Sus scrofa ATP5MK – ATP synthase membrane subunit k

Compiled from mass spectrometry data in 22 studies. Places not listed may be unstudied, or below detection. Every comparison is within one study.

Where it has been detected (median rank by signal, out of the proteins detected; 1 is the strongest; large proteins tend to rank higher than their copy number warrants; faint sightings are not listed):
  heart [no. 160 of 2400 (1 study)]
  heart left ventricle [no. 220 of 2400 (2 studies, 64 to 380)]
  longissimus dorsi muscle [no. 670 of 5100 (1 study)]
  sperm [no. 370 of 1500 (2 studies, 150 to 590)]
  lung [no. 800 of 6100 (1 study)]
  heart [no. 380 of 1400 (1 study)]
  caudate nucleus [no. 940 of 5100 (1 study)]
  liver [no. 820 of 3700 (2 studies, 760 to 890)]
  cerebral cortex [no. 1000 of 4600 (1 study)]
  breast [no. 710 of 2200 (1 study)]
  lung [no. 890 of 2800 (2 studies, 500 to 1300)]
  glomerulus [no. 650 of 1400 (1 study)]
  kidney [no. 1100 of 3300 (1 study)]
  pancreas [no. 1600 of 6000 (1 study)]
  vocal fold [no. 870 of 1600 (1 study)]
  granulosa cells [no. 1400 of 3100 (1 study)]
  anterior pituitary cells [no. 2400 of 6400 (1 study)]
  lung lower lobe [no. 1900 of 3200 (1 study)]

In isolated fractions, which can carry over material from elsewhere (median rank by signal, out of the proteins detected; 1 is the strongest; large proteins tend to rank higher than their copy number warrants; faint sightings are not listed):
  gastric parietal cells, stimulation-associated vesicles [no. 340 of 2400 (1 study)]
  gastric parietal cells, tubulovesicles [no. 380 of 2400 (1 study)]